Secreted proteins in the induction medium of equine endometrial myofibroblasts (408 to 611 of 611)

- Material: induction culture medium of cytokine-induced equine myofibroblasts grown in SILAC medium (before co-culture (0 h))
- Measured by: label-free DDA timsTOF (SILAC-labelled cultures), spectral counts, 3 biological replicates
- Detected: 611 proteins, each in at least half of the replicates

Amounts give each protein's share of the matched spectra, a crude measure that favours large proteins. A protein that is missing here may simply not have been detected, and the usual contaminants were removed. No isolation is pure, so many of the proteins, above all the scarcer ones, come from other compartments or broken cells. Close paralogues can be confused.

408. Synaptotagmin binding cytoplasmic RNA interacting protein (SYNCRIP) — 0.027%
409. Protein transport protein Sec31A (SEC31A) — 0.027%
410. Thrombospondin type 1 domain containing 4 (THSD4) — 0.027%
411. Large ribosomal subunit protein eL14 (RPL14) — 0.026%
412. Alpha-fetoprotein (AFP) — 0.026%
413. 26S proteasome non-ATPase regulatory subunit 2 (PSMD2) — 0.026%
414. Stanniocalcin-1 (STC1) — 0.026%
415. Ubiquitin conjugating enzyme E2 V1 (UBE2V1) — 0.026%
416. peptidylprolyl isomerase (FKBP10) — 0.026%
417. SPARC related modular calcium binding 1 (SMOC1) — 0.026%, found in 2 of 3
418. Beta-galactosidase (GLB1) — 0.026%
419. Drebrin like (DBNL) — 0.026%
420. Ferritin heavy chain (FTH1) — 0.025%
421. High mobility group protein B1 (HMGB1) — 0.025%
422. Lysyl oxidase homolog (LOXL3) — 0.025%
423. Microtubule associated protein 1B (MAP1B) — 0.025%
424. Microtubule actin crosslinking factor 1 (MACF1) — 0.025%
425. RNA binding motif protein 3 (RBM3) — 0.025%
426. Profilin (A0A3Q2HRV7) — 0.025%
427. Myosin IC (MYO1C) — 0.025%
428. Splicing factor proline and glutamine rich (SFPQ) — 0.025%
429. Proteasome 26S subunit, non-ATPase 3 (PSMD3) — 0.025%
430. T-complex protein 1 subunit epsilon (CCT5) — 0.025%
431. Milk fat globule EGF and factor V/VIII domain containing (MFGE8) — 0.025%
432. Tenascin XB (TNXB) — 0.025%, found in 2 of 3
433. Myosin light chain 12B (MYL12B) — 0.025%
434. ENAH actin regulator (ENAH) — 0.025%
435. Nudix hydrolase 5 (NUDT5) — 0.024%
436. ERO1-like protein alpha (ERO1A) — 0.024%
437. Ig-like domain-containing protein (F7ANY5) — 0.024%
438. Sodium/potassium-transporting ATPase subunit alpha-1 (ATP1A1) — 0.023%
439. Pro-neuregulin-1, membrane-bound isoform (NRG1) — 0.023%
440. Large ribosomal subunit protein uL11 (F6T1A4) — 0.023%
441. peptidylprolyl isomerase (FKBP3) — 0.023%
442. SH3 domain-binding glutamic acid-rich-like protein 3 (SH3BGRL3) — 0.023%
443. Plakophilin 1 (PKP1) — 0.023%
444. Spectrin alpha, non-erythrocytic 1 (SPTAN1) — 0.023%, found in 2 of 3
445. Phosphoacetylglucosamine mutase (PGM3) — 0.023%, found in 2 of 3
446. Slit guidance ligand 2 (SLIT2) — 0.023%
447. Retinoic acid receptor responder 1 (RARRES1) — 0.023%
448. Importin 5 (IPO5) — 0.023%
449. Large ribosomal subunit protein uL30 (RPL7) — 0.023%
450. Cystatin C (CST3) — 0.023%
451. Actin-related protein 2 (ACTR2) — 0.023%, found in 2 of 3
452. FUS RNA binding protein (A0A3Q2HE43) — 0.023%
453. SERPINE1 mRNA binding protein 1 (SERBP1) — 0.022%
454. Septin (SEPTIN11) — 0.022%
455. Interleukin 11 (IL11) — 0.022%
456. Tubulin beta chain (TUBB3) — 0.022%
457. EGF like repeats and discoidin domains 3 (EDIL3) — 0.022%
458. Vesicle amine transport 1 (VAT1) — 0.022%
459. Agrin (AGRN) — 0.022%, found in 2 of 3
460. Small ribosomal subunit protein RACK1 (RACK1) — 0.022%, found in 2 of 3
461. Proteasome subunit alpha type (PSMA2) — 0.022%, found in 2 of 3
462. Catenin beta 1 (CTNNB1) — 0.022%
463. C4a anaphylatoxin (LOC100059239) — 0.022%
464. Annexin (ANXA6) — 0.021%
465. T-complex protein 1 subunit alpha (TCP1) — 0.021%, found in 2 of 3
466. Insulin like growth factor 2 receptor (IGF2R) — 0.021%, found in 2 of 3
467. thioredoxin-dependent peroxiredoxin (PRDX4) — 0.021%
468. G protein subunit alpha o1 (GNAO1) — 0.021%, found in 2 of 3
469. Canopy FGF signaling regulator 2 (CNPY2) — 0.021%
470. Proteasome subunit beta (PSMB7) — 0.021%
471. Phosphatidylinositol transfer protein alpha isoform (PITPNA) — 0.02%
472. Erythrocyte membrane protein band 4.1 like 2 (EPB41L2) — 0.02%
473. Exostosin glycosyltransferase 1 (EXT1) — 0.02%
474. Glutamate dehydrogenase 1, mitochondrial (GLUD1) — 0.02%
475. Protein SEC13 homolog (SEC13) — 0.02%, found in 2 of 3
476. F-actin-capping protein subunit alpha-2 (CAPZA2) — 0.02%
477. Proteasome 26S subunit, non-ATPase 7 (PSMD7) — 0.02%
478. High mobility group protein HMG-I/HMG-Y (HMGA1) — 0.02%
479. Protein NDNF (NDNF) — 0.02%
480. Integrin subunit alpha 5 (ITGA5) — 0.019%
481. Small ribosomal subunit protein uS3 (RPS3) — 0.019%
482. Carboxypeptidase Q (CPQ) — 0.019%
483. Lysosomal associated membrane protein 1 (LAMP1) — 0.019%
484. Fatty acid synthase (FASN) — 0.019%
485. Guanine nucleotide-binding protein G(i) subunit alpha-2 (GNAI2) — 0.019%
486. Alpha-2-HS-glycoprotein (AHSG) — 0.019%
487. Lysine--tRNA ligase (KARS1) — 0.019%
488. Carboxypeptidase E (CPE) — 0.018%
489. Large ribosomal subunit protein eL30 (RPL30) — 0.018%
490. CD166 antigen (ALCAM) — 0.018%, found in 2 of 3
491. Peptidylglycine alpha-amidating monooxygenase (PAM) — 0.018%, found in 2 of 3
492. Pentraxin 3 (PTX3) — 0.018%
493. Glutamyl-prolyl-tRNA synthetase 1 (EPRS1) — 0.018%
494. Tropomyosin 1 (TPM1) — 0.018%
495. RRM domain-containing protein (HNRNPC) — 0.018%
496. Cathepsin K (CTSK) — 0.018%
497. Tenascin N (TNN) — 0.018%, found in 2 of 3
498. Nuclear migration protein nudC (NUDC) — 0.018%
499. Protein S (PROS1) — 0.018%
500. Ferritin light chain (FTL) — 0.017%, found in 2 of 3
501. Serpin family F member 2 (SERPINF2) — 0.017%, found in 2 of 3
502. T-complex protein 1 subunit delta (CCT4) — 0.017%
503. Small ribosomal subunit protein uS2 (RPSA) — 0.017%
504. Small ribosomal subunit protein uS5 (RPS2) — 0.017%
505. Prosaposin (PSAP) — 0.017%
506. Tissue factor pathway inhibitor (TFPI) — 0.017%
507. Integrin subunit alpha 3 (ITGA3) — 0.017%
508. T-complex protein 1 subunit eta (CCT7) — 0.017%
509. 14-3-3 protein theta (YWHAQ) — 0.017%
510. Coiled-coil domain-containing protein 80 (CCDC80) — 0.016%, found in 2 of 3
511. Rac family small GTPase 1 (RAC1) — 0.016%
512. Procollagen C-endopeptidase enhancer 2 (PCOLCE2) — 0.016%
513. Carboxypeptidase (CTSA) — 0.016%
514. Cysteine--tRNA ligase, cytoplasmic (CARS1) — 0.016%, found in 2 of 3
515. Coronin (CORO1B) — 0.016%, found in 2 of 3
516. Eukaryotic peptide chain release factor subunit 1 (ETF1) — 0.015%
517. Non-POU domain containing octamer binding (NONO) — 0.015%
518. Kinesin-like protein (KIF5B) — 0.015%
519. Proteasome subunit beta (PSMB3) — 0.015%, found in 2 of 3
520. Peptidase D (PEPD) — 0.015%
521. Glycerol-3-phosphate phosphatase (PGP) — 0.015%
522. Myosin heavy chain 11 (MYH11) — 0.015%, found in 2 of 3
523. Annexin (ANXA11) — 0.014%, found in 2 of 3
524. RAB6A, member RAS onco family (RAB6A) — 0.014%
525. Beta-hexosaminidase (HEXB) — 0.014%
526. RNA helicase (EIF4A1) — 0.014%
527. Eukaryotic translation initiation factor 6 (EIF6) — 0.014%
528. K Homology domain-containing protein (PCBP2) — 0.014%
529. Large ribosomal subunit protein eL22 (RPL22) — 0.014%
530. Chitinase domain-containing protein 1 (CHID1) — 0.014%
531. hexokinase (HK1) — 0.014%, found in 2 of 3
532. Adenosine kinase (ADK) — 0.014%
533. Twinfilin-1 (TWF1) — 0.014%
534. Interleukin enhancer binding factor 2 (ILF2) — 0.013%
535. Cathepsin S (CTSS) — 0.013%
536. Nucleosome assembly protein 1 like 1 (NAP1L1) — 0.013%, found in 2 of 3
537. Cytosolic non-specific dipeptidase (CNDP2) — 0.013%, found in 2 of 3
538. Serine and arginine rich splicing factor 7 (SRSF7) — 0.013%, found in 2 of 3
539. Follistatin (FST) — 0.013%, found in 2 of 3
540. CD44 antigen (CD44) — 0.013%
541. Proteasome subunit alpha type-5 (PSMA5) — 0.013%
542. small monomeric GTPase (RAP1B) — 0.013%, found in 2 of 3
543. Ribosomal protein L10 (RPL10) — 0.013%, found in 2 of 3
544. Basigin (BSG) — 0.013%
545. Reticulocalbin 3 (RCN3) — 0.013%
546. Arp2/3 complex 34 kDa subunit (ARPC2) — 0.013%, found in 2 of 3
547. Calpain-1 catalytic subunit (CAPN1) — 0.013%, found in 2 of 3
548. RRM domain-containing protein (HNRNPA3) — 0.013%, found in 2 of 3
549. Nestin (NES) — 0.013%, found in 2 of 3
550. Phospholipase B-like (PLBD2) — 0.012%
551. Calcium-transporting ATPase (ATP2B3) — 0.012%
552. Urokinase plasminogen activator surface receptor (PLAUR) — 0.012%
553. Lectin, mannose binding 2 (LMAN2) — 0.012%
554. Inter-alpha-trypsin inhibitor heavy chain H1 (ITIH1) — 0.012%
555. Small nuclear ribonucleoprotein-associated protein (SNRPB) — 0.012%, found in 2 of 3
556. Calcyclin binding protein (CACYBP) — 0.012%, found in 2 of 3
557. Dachsous cadherin-related 1 (DCHS1) — 0.012%, found in 2 of 3
558. Fumarate hydratase, mitochondrial (FH) — 0.012%
559. Insulin-like growth factor-binding protein 4 (IGFBP4) — 0.012%, found in 2 of 3
560. MARCKS-related protein (MARCKSL1) — 0.012%, found in 2 of 3
561. F-actin-capping protein subunit alpha (CAPZA1) — 0.012%, found in 2 of 3
562. Profilin (PFN2) — 0.011%
563. Heparin binding growth factor (HDGF) — 0.011%
564. Inter-alpha-trypsin inhibitor heavy chain H3 (ITIH3) — 0.011%
565. DNA-(apurinic or apyrimidinic site) endonuclease (APEX1) — 0.011%
566. Tubulin beta chain (TUBB6) — 0.011%
567. Beta-glucuronidase (GUSB) — 0.011%
568. Metalloendopeptidase (TLL1) — 0.01%, found in 2 of 3
569. Asparagine--tRNA ligase, cytoplasmic (NARS1) — 0.01%, found in 2 of 3
570. Ubiquitin carboxyl-terminal hydrolase isozyme L1 (UCHL1) — 0.01%, found in 2 of 3
571. Semaphorin-3C (SEMA3C) — 0.01%, found in 2 of 3
572. Stathmin (STMN1) — 0.01%, found in 2 of 3
573. Galectin (LGALS3) — 0.01%, found in 2 of 3
574. RAB11A, member RAS onco family (RAB11A) — 0.01%, found in 2 of 3
575. Heterogeneous nuclear ribonucleoprotein U like 2 (HNRNPUL2) — 0.01%, found in 2 of 3
576. 26S proteasome non-ATPase regulatory subunit 5 (PSMD5) — 0.0097%, found in 2 of 3
577. Aly/REF export factor (ALYREF) — 0.0096%
578. RB binding protein 7, chromatin remodeling factor (RBBP7) — 0.0096%
579. Fascin (FSCN1) — 0.0096%
580. Protein S100 (S100A4) — 0.0093%
581. Amyloid beta precursor like protein 2 (A0A3Q2KK28) — 0.0089%, found in 2 of 3
582. GTP-binding nuclear protein Ran (RAN) — 0.0088%
583. Uncharacterized protein (A0A9L0SRA3) — 0.0088%
584. Thymosin beta-10 (TMSB10) — 0.0088%
585. Tubulin beta chain (TUBB4B) — 0.0088%
586. 60S ribosomal protein L18a (RPL18A) — 0.0084%, found in 2 of 3
587. RAN binding protein 1 (RANBP1) — 0.0084%, found in 2 of 3
588. Polypeptide N-acetylgalactosaminyltransferase (GALNT1) — 0.0084%, found in 2 of 3
589. Myosin heavy chain 10 (MYH10) — 0.0082%, found in 2 of 3
590. Alpha-1,4 glucan phosphorylase (PYGB) — 0.0082%, found in 2 of 3
591. Histidine--tRNA ligase, cytoplasmic (HARS1) — 0.0082%, found in 2 of 3
592. 3'(2'),5'-bisphosphate nucleotidase 1 (BPNT1) — 0.0082%, found in 2 of 3
593. Eukaryotic translation initiation factor 3 subunit A (EIF3A) — 0.0082%, found in 2 of 3
594. protein deglycase (PARK7) — 0.0079%, found in 2 of 3
595. RuvB-like helicase (RUVBL2) — 0.0079%, found in 2 of 3
596. Chloride intracellular channel protein (CLIC4) — 0.0079%, found in 2 of 3
597. Arginase (ARG1) — 0.0078%, found in 2 of 3
598. Septin (SEPTIN8) — 0.0073%, found in 2 of 3
599. Lamin B2 (LMNB2) — 0.0069%
600. Cadherin-13 (CDH13) — 0.0069%
601. AP complex subunit beta (AP1B1) — 0.0069%
602. N-acetyl-D-glucosamine kinase (NAGK) — 0.0069%
603. Prostaglandin F2 receptor inhibitor (PTGFRN) — 0.0064%, found in 2 of 3
604. 14 kDa phosphohistidine phosphatase (MAMDC4) — 0.006%, found in 2 of 3
605. Chaperonin containing TCP1 subunit 6A (CCT6A) — 0.006%, found in 2 of 3
606. Solute carrier family 3 member 2 (SLC3A2) — 0.006%, found in 2 of 3
607. Polypyrimidine tract-binding protein 1 (PTBP1) — 0.006%, found in 2 of 3
608. Adenosylhomocysteinase (AHCY) — 0.006%, found in 2 of 3
609. Protein phosphatase, Mg2+/Mn2+ dependent 1F (PPM1F) — 0.006%, found in 2 of 3
610. CYFIP related Rac1 interactor B (CYRIB) — 0.006%, found in 2 of 3
611. vitamin-K-epoxide reductase (warfarin-sensitive) (PRSS53) — 0.006%, found in 2 of 3